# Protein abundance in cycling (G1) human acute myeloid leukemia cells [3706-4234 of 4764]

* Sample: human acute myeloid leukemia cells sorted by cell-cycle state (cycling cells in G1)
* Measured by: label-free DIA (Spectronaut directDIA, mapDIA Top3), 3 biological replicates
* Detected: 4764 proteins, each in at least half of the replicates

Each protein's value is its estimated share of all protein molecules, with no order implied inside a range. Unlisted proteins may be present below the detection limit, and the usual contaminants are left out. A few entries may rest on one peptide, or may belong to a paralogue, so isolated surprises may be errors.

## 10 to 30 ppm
* ABRACL
* ABT1
* ACADSB
* ACOT8
* ACSS2
* ADI1
* ADPRH
* AIDA
* AK6
* AKAP13
* ALDH7A1
* ALG2
* ALG3
* AMZ2
* ANKMY2
* APOBR
* ARB2A
* ARFIP1
* ARHGAP18
* ARID3B
* ARRDC1
* ATAD2
* ATF2
* ATF7
* ATL2
* ATP8A1
* BCL2L1
* BLOC1S2
* BRD1
* BRD2
* BRK1
* BRMS1
* BSPRY
* BST1
* BST2
* BTD
* C19orf25
* C1D
* CALCOCO1
* CARD19
* CARD9
* CARM1
* CBX2
* CC2D1B
* CCDC134
* CCDC88A
* CCDC97
* CCNL1
* CD58
* CDK19
* CDKN1B
* CGAS
* CHAF1B
* CHEK2
* CLEC2B
* CLPTM1
* CMPK2
* CMTM6
* CNN2
* CNOT7
* CNST
* COG5
* COX15
* COX6A1
* CRBN
* CRTAP
* CTBS
* CXCR4
* CYB5R4
* CYRIA
* D2HGDH
* DCAF8
* DCP1B
* DDX3Y
* DDX56
* DENND11
* DENND1C
* DFFB
* DHX57
* DMTN
* DOK1
* DPH2
* DPYSL2
* DSN1
* DTD1
* DYNLT3
* EIF4EBP2
* ELP6
* ENGASE
* ENOSF1
* EP300
* ERCC3
* ERLEC1
* EZH2
* FAM3C
* FANCD2
* FBXO4
* FHIT
* FUCA2
* FYB1
* GALE
* GATB
* GHDC
* GOPC
* GPATCH8
* GPSM1
* GPX7
* GRAP
* GRSF1
* GTF2E1
* GUCY1A1
* GUCY1B1
* GUK1
* HACD4
* HDDC2
* HELLS
* HEXIM1
* HIF1AN
* HNMT
* HYI
* IBA57
* IFI30
* IL3RA
* INPP1
* INPP5K
* INPPL1
* INTS8
* ITGA6
* JAK1
* KAT8
* KCMF1
* KDM2A
* KIAA0930
* KIAA1143
* KIN
* LACTB
* LACTB2
* LIME1
* LMNA
* LPCAT4
* LRCH3
* LRSAM1
* LYRM2
* LYRM4
* MAN2B2
* MAP4K2
* MAPK9
* MARCHF5
* MARCKS
* MCEE
* MCFD2
* MCMBP
* MED16
* MGAT2
* MIA3
* MICALL1
* MIPEP
* MKRN2
* MLKL
* MLLT1
* MLYCD
* MMGT1
* MON2
* MPHOSPH6
* MPRIP
* MRPL28
* MRPS25
* MSL1
* MSL2
* MT-CO3
* MTMR14
* MTPAP
* MVB12A
* MYO1B
* NAA20
* NAT14
* NCAPH2
* NCF2
* NCOA6
* NEK6
* NFATC2IP
* NFKB2
* NFKBIB
* NFRKB
* NKIRAS2
* NKTR
* NME7
* NMNAT3
* NOTCH1
* NSD3
* NSMAF
* NSUN5
* NUDCD3
* NUDT18
* NUMB
* OAS2
* OSBPL3
* OTULIN
* P2RX4
* PAIP2
* PAN3
* PANK4
* PARS2
* PAXBP1
* PCBD2
* PCF11
* PDK1
* PDLIM5
* PHKG2
* PIK3CB
* PIP4K2B
* PIP4P1
* PIP5K1A
* POLA2
* POLR1E
* POLR2F
* POM121C
* PRIM1
* PRKACA
* PRKCQ
* PTPMT1
* PTPN12
* PTPN9
* QRSL1
* RAB24
* RAB38
* RABGAP1
* RABGAP1L
* RABGGTB
* RABIF
* RALA
* RALGPS2
* RASA1
* RASSF5
* RB1
* RBBP9
* RBM15B
* RBPJ
* RETREG2
* RIOK2
* RNASE6
* RNF113A
* RNGTT
* RPP14
* RPUSD2
* RSBN1L
* RTF2
* RTN4IP1
* SCRN1
* SEPHS2
* SEPSECS
* SETDB1
* SFSWAP
* SGK3
* SHFL
* SHPK
* SIGMAR1
* SIRPA
* SIRT3
* SLAIN2
* SLC25A40
* SLC25A46
* SLU7
* SMAD5
* SMC5
* SMIM24
* SNTB1
* SPAG7
* SPG7
* SPNS1
* SRBD1
* SRPK2
* SSBP3
* STAT2
* SUMF1
* SUZ12
* SVIL
* SYVN1
* TACO1
* TAF5
* TAMM41
* TBC1D24
* TBC1D2B
* TCEAL4
* TCF25
* TCIRG1
* THUMPD3
* TIMM17B
* TMBIM6
* TMEM106B
* TMEM165
* TMEM214
* TOMM40L
* TPK1
* TPSB2/TPSAB1
* TRAPPC12
* TRIAP1
* TRIM4
* TRIP4
* TSEN15
* TSEN34
* TSR2
* TUBA4A
* TUBGCP4
* TUT7
* TXLNA
* UBXN6
* UGDH
* UIMC1
* UQCC2
* VEZF1
* VIPAS39
* VPS37B
* VPS45
* VPS50
* VPS51
* VPS52
* VPS72
* WASHC2A
* WDR89
* YIPF3
* YME1L1
* ZBED1
* ZFAND1
* ZFP36L2
* ZHX2
* ZMAT2
* ZNF219
* ZNF346
* ZNF579
* ZNF598
* ZNF768
* ZNF787
* ZNHIT2

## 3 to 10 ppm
* ABRAXAS1
* ACP5
* AFF1
* AKAP9
* ANO6
* AP4S1
* ARID4A
* ASDURF
* BAD
* BAG1
* BAG5
* BECN1
* BET1
* BLOC1S5
* C17orf75
* C8orf82
* CAAP1
* CARD8
* CASP10
* CCDC43
* CD34
* CD46
* CDC123
* CDKAL1
* CDYL
* CEBPA
* CHMP5
* CIAO3
* CIZ1
* CLASP1
* CLN6
* CNOT11
* COG6
* COMMD8
* COQ3
* CSNK1D
* CYB561D2
* DCAF11
* DDX55
* DHRS1
* DIAPH2
* DNAJC21
* DPAGT1
* DUSP12
* EARS2
* ECSIT
* ELL
* ELP5
* ERCC4
* EXOG
* FAIM
* FAM234A
* FAM91A1
* FCF1
* FGGY
* FOXRED1
* GBP4
* GCAT
* GCSAML
* GDAP1
* GEMIN2
* GMEB1
* GNB1L
* GOLGA8O/GOLGA8N/GOLGA8Q/…
* GOSR1
* GPN3
* GUF1
* HACL1
* HAX1
* HCCS
* HDAC8
* HINT3
* HIP1
* HLA-DPA1
* HMCES
* HMOX1
* ING1
* KDM1B
* KDM4B
* LETMD1
* LLPH
* LRRC20
* LUZP1
* LYL1
* MAP2K1
* MAU2
* MBP
* MEAK7
* MED20
* MED4
* MGLL
* MGST3
* Mgu
* MLST8
* MPDU1
* MRPL35
* MRPS18C
* MRPS21
* MTFR1L
* MTG1
* NCKIPSD
* NFATC3
* NFIC
* NGDN
* NHEJ1
* NISCH
* NPC1
* NSA2
* NSMCE3
* NT5DC2
* ODR4
* OGFOD1
* OXR1
* PARL
* PARP16
* PARP9
* PDF
* PDRG1
* PFKFB3
* PHF10
* PIAS1
* PIK3CG
* PIKFYVE
* PMF1
* POLR3D
* PPOX
* PPP2R1B
* PPP2R5A
* PPP3CB
* PRDM2
* PRTN3
* PTEN
* PTGIS
* PTK7
* PXN
* RALGAPB
* RANBP10
* RAVER2
* RBMS1
* RBMXL1
* RCCD1
* REEP4
* RIOK1
* RMND1
* RXRB
* S100B
* SCO2
* SCRIB
* SCRN3
* SFXN5
* SH2D1A
* SIRT6
* SLC12A2
* SLC16A1
* SLC44A1
* SMARCAD1
* SNUPN
* SOAT1
* SP1
* SPATA20
* SPPL2B
* SRR
* SSNA1
* STK38L
* SYAP1
* SYNRG
* TAF7
* TBP
* TCF20
* TELO2
* TGS1
* TIMM29
* TLE5
* TLK2
* TMEM14C
* TNIP1
* TRAPPC6B
* TSC22D1
* TSEN54
* TUBGCP6
* TWSG1
* UAP1
* UBAP1
* UBE3C
* UBP1
* UBR1
* UCKL1
* UNG
* VNN1
* VPS13A
* VRK3
* YEATS4
* YTHDF1
* ZC3H7A
* ZWILCH